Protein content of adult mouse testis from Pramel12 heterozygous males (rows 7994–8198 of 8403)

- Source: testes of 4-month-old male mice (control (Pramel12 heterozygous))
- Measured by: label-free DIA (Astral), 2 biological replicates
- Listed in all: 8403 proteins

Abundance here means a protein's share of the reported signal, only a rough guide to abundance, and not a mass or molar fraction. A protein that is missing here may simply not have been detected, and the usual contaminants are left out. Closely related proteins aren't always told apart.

Rank	Symbol	Description	Share (ppm)	Seen in
7994	Pagr1a	PAXIP1-associated glutamate-rich protein 1A	4	1/2
7995	Kdm6a	Lysine-specific demethylase 6A	4	2/2
7996	Slc44a5	Choline transporter-like protein 5	4	2/2
7997	Map3k2	Mitogen-activated protein kinase kinase kinase 2	4	2/2
7998	Tor3a	Torsin-3A	4	2/2
7999	Ccnt1	Cyclin-T1	4	2/2
8000	Stra6	Receptor for retinol uptake STRA6	4	2/2
8001	Hsf1	Heat shock factor protein 1	4	2/2
8002	Snx8	Sorting nexin-8	4	2/2
8003	Rnf11	RING finger protein 11	4	2/2
8004	Bud13	BUD13 homolog	4	1/2
8005	Nfkbil1	NF-kappa-B inhibitor-like protein 1	4	2/2
8006	Marf1	Meiosis regulator and mRNA stability factor 1	4	1/2
8007	Txnl4b	Thioredoxin-like protein 4B	4	2/2
8008	Nagpa	N-acetylglucosamine-1-phosphodiester alpha-N-acetylglucosaminidase	4	2/2
8009	Clxn	Calaxin	3.9	2/2
8010	Rrm2b	Ribonucleoside-diphosphate reductase subunit M2 B	3.9	2/2
8011	Klhl12	Kelch-like protein 12	3.9	2/2
8012	Snrnp35	U11/U12 small nuclear ribonucleoprotein 35 kDa protein	3.9	2/2
8013	Nicn1	Nicolin-1	3.9	1/2
8014	Kcp	Kielin/chordin-like protein	3.9	2/2
8015	Sap30l	Histone deacetylase complex subunit SAP30L	3.9	2/2
8016	Rxrb	Retinoic acid receptor RXR-beta	3.9	2/2
8017	Pex7	Peroxisomal targeting signal 2 receptor	3.9	2/2
8018	Slc35d1	Nucleotide sugar transporter SLC35D1	3.9	2/2
8019	Ttf2	Transcription termination factor 2	3.9	2/2
8020	Rab27a	Ras-related protein Rab-27A	3.9	1/2
8021	Lrrc8b	Volume-regulated anion channel subunit LRRC8B	3.9	2/2
8022	Cnnm1	Metal transporter CNNM1	3.9	1/2
8023	Patj	InaD-like protein	3.8	1/2
8024	Sh3bp1	SH3 domain-binding protein 1	3.8	2/2
8025	Slc4a8	Electroneutral sodium bicarbonate exchanger 1	3.8	2/2
8026	Stk26	Serine/threonine-protein kinase 26	3.8	1/2
8027	Tnks	Poly [ADP-ribose] polymerase tankyrase-1	3.8	2/2
8028	Dlg2	Disks large homolog 2	3.8	2/2
8029	Mrs2	Magnesium transporter MRS2 homolog, mitochondrial	3.8	1/2
8030	Itgb3	Integrin beta-3	3.8	2/2
8031	Accs	1-aminocyclopropane-1-carboxylate synthase-like protein 1	3.8	2/2
8032	Trim59	Tripartite motif-containing protein 59	3.8	1/2
8033	Mypop	Myb-related transcription factor, partner of profilin	3.8	2/2
8034	Dhx33	ATP-dependent RNA helicase DHX33	3.8	2/2
8035	Lipt1	Lipoyl amidotransferase LIPT1, mitochondrial	3.8	2/2
8036	Nt5m	5'(3')-deoxyribonucleotidase, mitochondrial	3.8	2/2
8037	Mpv17l2	Mpv17-like protein 2	3.8	2/2
8038	Usp46	Ubiquitin carboxyl-terminal hydrolase 46	3.8	1/2
8039	Shc4	SHC-transforming protein 4	3.8	2/2
8040	Gfpt2	Glutamine--fructose-6-phosphate aminotransferase [isomerizing] 2	3.8	2/2
8041	Kctd9	BTB/POZ domain-containing protein KCTD9	3.8	2/2
8042	Ccdc15	Coiled-coil domain-containing protein 15	3.8	2/2
8043	Fam151a	Protein FAM151A	3.7	2/2
8044	Ptprc	Receptor-type tyrosine-protein phosphatase C	3.7	2/2
8045	Noa1	Nitric oxide-associated protein 1	3.7	2/2
8046	Wdr89	WD repeat-containing protein 89	3.7	2/2
8047	Ddx11	ATP-dependent DNA helicase DDX11	3.7	2/2
8048	Cep83	Centrosomal protein of 83 kDa	3.7	2/2
8049	Slc25a44	Solute carrier family 25 member 44	3.7	2/2
8050	Trim7	E3 ubiquitin-protein ligase TRIM7	3.7	2/2
8051	U2af1l4	Splicing factor U2AF 26 kDa subunit	3.7	2/2
8052	Kri1	Protein KRI1 homolog	3.7	2/2
8053	Morf4l2	Mortality factor 4-like protein 2	3.7	1/2
8054	Guf1	Translation factor Guf1, mitochondrial	3.6	1/2
8055	Tanc1	Protein TANC1	3.6	1/2
8056	Rpusd4	Pseudouridylate synthase RPUSD4, mitochondrial	3.6	1/2
8057	Timp3	Metalloproteinase inhibitor 3	3.6	2/2
8058	Marchf6	E3 ubiquitin-protein ligase MARCHF6	3.6	2/2
8059	Cptp	Ceramide-1-phosphate transfer protein	3.6	1/2
8060	OCC1_MOUSE	Overexpressed in colon carcinoma 1 protein homolog	3.6	2/2
8061	Fam234b	Protein FAM234B	3.6	2/2
8062	Cd302	CD302 antigen	3.6	2/2
8063	Myd88	Myeloid differentiation primary response protein MyD88	3.6	2/2
8064	Ogfod2	2-oxoglutarate and iron-dependent oxygenase domain-containing protein 2	3.6	2/2
8065	Dcaf17	DDB1- and CUL4-associated factor 17	3.6	2/2
8066	E2f4	Transcription factor E2F4	3.6	2/2
8067	Klhl42	Kelch-like protein 42	3.6	2/2
8068	CK097_MOUSE	Uncharacterized protein C11orf97 homolog	3.6	2/2
8069	Clba1	Uncharacterized protein CLBA1	3.5	2/2
8070	Afmid	Kynurenine formamidase	3.5	2/2
8071	Brsk1	Serine/threonine-protein kinase BRSK1	3.5	2/2
8072	Sec14l2	SEC14-like protein 2	3.5	1/2
8073	Steap4	Metalloreductase STEAP4	3.5	2/2
8074	Plxnc1	Plexin-C1	3.5	2/2
8075	Parp4	Protein mono-ADP-ribosyltransferase PARP4	3.5	2/2
8076	Klhl41	Kelch-like protein 41	3.5	2/2
8077	Tlr3	Toll-like receptor 3	3.5	2/2
8078	Mef2d	Myocyte-specific enhancer factor 2D	3.5	2/2
8079	Pgap4	GPI-N-acetylgalactosamine transferase PGAP4	3.4	2/2
8080	Rrp7a	Ribosomal RNA-processing protein 7 homolog A	3.4	2/2
8081	Sfrp1	Secreted frizzled-related protein 1	3.4	1/2
8082	Ccnb1	G2/mitotic-specific cyclin-B1	3.4	2/2
8083	Fmr1nb	Fmr1 neighbor protein	3.4	2/2
8084	Lipg	Endothelial lipase	3.4	1/2
8085	Topors	E3 ubiquitin-protein ligase Topors	3.4	2/2
8086	Taf1a	TATA box-binding protein-associated factor RNA polymerase I subunit A	3.4	2/2
8087	Leng9	Leukocyte receptor cluster member 9	3.4	2/2
8088	Phf7	E3 ubiquitin-protein ligase PHF7	3.4	2/2
8089	Dck	Deoxycytidine kinase	3.4	2/2
8090	Nr2c1	Nuclear receptor subfamily 2 group C member 1	3.4	1/2
8091	Abca3	Phospholipid-transporting ATPase ABCA3	3.4	2/2
8092	Alg12	Dol-P-Man:Man(7)GlcNAc(2)-PP-Dol alpha-1,6-mannosyltransferase	3.4	2/2
8093	Nfatc3	Nuclear factor of activated T-cells, cytoplasmic 3	3.4	2/2
8094	Mthfd2l	Bifunctional methylenetetrahydrofolate dehydrogenase/cyclohydrolase 2, mitochondrial	3.4	2/2
8095	Tceal5	Transcription elongation factor A protein-like 5	3.4	1/2
8096	Acot6	Acyl-coenzyme A thioesterase 6	3.4	2/2
8097	Wsb2	WD repeat and SOCS box-containing protein 2	3.4	1/2
8098	Nanp	N-acylneuraminate-9-phosphatase	3.4	2/2
8099	Unc93b1	Protein unc-93 homolog B1	3.4	1/2
8100	Trim56	E3 ubiquitin-protein ligase TRIM56	3.3	2/2
8101	Etv6	Transcription factor ETV6	3.3	2/2
8102	Tmem63a	Mechanosensitive cation channel TMEM63A	3.3	2/2
8103	Tmem232	Transmembrane protein 232	3.3	2/2
8104	Whr1	Winged helix repair factor 1	3.3	2/2
8105	Mark4	MAP/microtubule affinity-regulating kinase 4	3.3	2/2
8106	Fbxw11	F-box/WD repeat-containing protein 11	3.3	2/2
8107	Pja2	E3 ubiquitin-protein ligase Praja-2	3.3	2/2
8108	Ripk3	Receptor-interacting serine/threonine-protein kinase 3	3.3	1/2
8109	Wt1	Wilms tumor protein homolog	3.3	1/2
8110	Capn10	Calpain-10	3.3	2/2
8111	Ndst1	Bifunctional heparan sulfate N-deacetylase/N-sulfotransferase 1	3.3	2/2
8112	Mink1	Misshapen-like kinase 1	3.2	2/2
8113	Mrnip	MRN complex-interacting protein	3.2	2/2
8114	Hfm1	Probable ATP-dependent DNA helicase HFM1	3.2	1/2
8115	Cks1b	Cyclin-dependent kinases regulatory subunit 1	3.2	2/2
8116	Il6st	Interleukin-6 receptor subunit beta	3.2	2/2
8117	Fpgt	Fucose-1-phosphate guanylyltransferase	3.2	2/2
8118	Siva1	Apoptosis regulatory protein Siva	3.2	2/2
8119	Srfbp1	Serum response factor-binding protein 1	3.2	1/2
8120	Sdk2	Protein sidekick-2	3.2	2/2
8121	Rxra	Retinoic acid receptor RXR-alpha	3.2	1/2
8122	Rchy1	RING finger and CHY zinc finger domain-containing protein 1	3.1	2/2
8123	Golm1	Golgi membrane protein 1	3.1	1/2
8124	Hgfac	Hepatocyte growth factor activator serine protease	3.1	1/2
8125	Klhl15	Kelch-like protein 15	3.1	1/2
8126	Patl1	Protein PAT1 homolog 1	3.1	2/2
8127	Ago4	Protein argonaute-4	3.1	1/2
8128	Vav2	Guanine nucleotide exchange factor VAV2	3.1	2/2
8129	Ccn2	CCN family member 2	3.1	2/2
8130	Tmtc4	Protein O-mannosyl-transferase TMTC4	3.1	2/2
8131	Gata4	Transcription factor GATA-4	3.1	2/2
8132	Hrob	Homologous recombination OB-fold protein	3.1	2/2
8133	Prkce	Protein kinase C epsilon type	3	1/2
8134	Ercc5	DNA excision repair protein ERCC-5	3	2/2
8135	Ercc6l	DNA excision repair protein ERCC-6-like	3	2/2
8136	Erf	ETS domain-containing transcription factor ERF	3	2/2
8137	Pdzd9	PDZ domain-containing protein 9	3	2/2
8138	Clasrp	CLK4-associating serine/arginine rich protein	3	2/2
8139	Topaz1	Protein TOPAZ1	3	2/2
8140	Ubash3b	Ubiquitin-associated and SH3 domain-containing protein B	3	1/2
8141	Slc25a23	Mitochondrial adenyl nucleotide antiporter SLC25A23	3	1/2
8142	Gsdmd	Gasdermin-D	3	2/2
8143	Plek	Pleckstrin	3	2/2
8144	Hdac5	Histone deacetylase 5	3	1/2
8145	Cited1	Cbp/p300-interacting transactivator 1	3	1/2
8146	Rfxap	Regulatory factor X-associated protein	3	1/2
8147	Sharpin	Sharpin	3	1/2
8148	Smyd4	Protein-lysine N-methyltransferase SMYD4	2.9	2/2
8149	Trdmt1	tRNA (cytosine(38)-C(5))-methyltransferase	2.9	1/2
8150	Fabp12	Fatty acid-binding protein 12	2.9	2/2
8151	Lcorl	Ligand-dependent nuclear receptor corepressor-like protein	2.9	2/2
8152	Vcpkmt	Protein N-lysine methyltransferase METTL21D	2.9	1/2
8153	Paqr7	Membrane progestin receptor alpha	2.9	2/2
8154	Wdr45	WD repeat domain phosphoinositide-interacting protein 4	2.9	2/2
8155	Tmsb4x	Thymosin beta-4	2.9	2/2
8156	Enpp5	Ectonucleotide pyrophosphatase/phosphodiesterase family member 5	2.9	1/2
8157	Apcs	Serum amyloid P-component	2.8	2/2
8158	Hps3	BLOC-2 complex member HPS3	2.8	2/2
8159	Pusl1	tRNA pseudouridine synthase-like 1	2.8	1/2
8160	Pip5k1c	Phosphatidylinositol 4-phosphate 5-kinase type-1 gamma	2.8	2/2
8161	Ino80b	INO80 complex subunit B	2.8	1/2
8162	Znf516	Zinc finger protein 516	2.8	2/2
8163	Clca3a1	Calcium-activated chloride channel regulator 3A-1	2.8	2/2
8164	Rcc1l	RCC1-like G exchanging factor-like protein	2.8	1/2
8165	Ercc6	DNA excision repair protein ERCC-6	2.8	2/2
8166	Sparcl1	SPARC-like protein 1	2.8	2/2
8167	Nrde2	Nuclear exosome regulator NRDE2	2.8	2/2
8168	Eif5a2	Eukaryotic translation initiation factor 5A-2	2.8	1/2
8169	Rab30	Ras-related protein Rab-30	2.8	1/2
8170	Gbp6	Guanylate-binding protein 6	2.7	1/2
8171	Cadps	Calcium-dependent secretion activator 1	2.7	1/2
8172	Arnt	Aryl hydrocarbon receptor nuclear translocator	2.7	2/2
8173	Pttg1ip2	PTTG1IP family member 2	2.7	1/2
8174	Ppp1r35	Protein phosphatase 1 regulatory subunit 35	2.7	1/2
8175	Serpini1	Neuroserpin	2.7	1/2
8176	Xk	Endoplasmic reticulum membrane adapter protein XK	2.7	2/2
8177	Kdm8	Bifunctional peptidase and arginyl-hydroxylase JMJD5	2.7	1/2
8178	Amh	Muellerian-inhibiting factor	2.7	1/2
8179	Rbm12b1	RNA-binding protein 12B-A	2.7	2/2
8180	Jam2	Junctional adhesion molecule B	2.7	1/2
8181	Utp23	rRNA-processing protein UTP23 homolog	2.7	1/2
8182	Dcaf12	DDB1- and CUL4-associated factor 12	2.7	2/2
8183	Pcyt1b	Choline-phosphate cytidylyltransferase B	2.6	1/2
8184	Srr	Serine racemase	2.6	2/2
8185	Rftn1	Raftlin	2.6	1/2
8186	Sh3bp4	SH3 domain-binding protein 4	2.6	1/2
8187	Senp2	Sentrin-specific protease 2	2.6	2/2
8188	Fam3a	Protein FAM3A	2.6	1/2
8189	Tstd3	Thiosulfate sulfurtransferase/rhodanese-like domain-containing protein 3	2.6	1/2
8190	Stox2	Storkhead-box protein 2	2.6	1/2
8191	Ppm1e	Protein phosphatase 1E	2.6	2/2
8192	Eps8l2	Epidermal growth factor receptor kinase substrate 8-like protein 2	2.6	1/2
8193	Cant1	Soluble calcium-activated nucleotidase 1	2.6	1/2
8194	Zfand2b	AN1-type zinc finger protein 2B	2.5	2/2
8195	Mettl18	Histidine protein methyltransferase 1 homolog	2.5	1/2
8196	Wnt6	Protein Wnt-6	2.5	2/2
8197	Irag1	Inositol 1,4,5-triphosphate receptor associated 1	2.5	1/2
8198	Itga8	Integrin alpha-8	2.5	1/2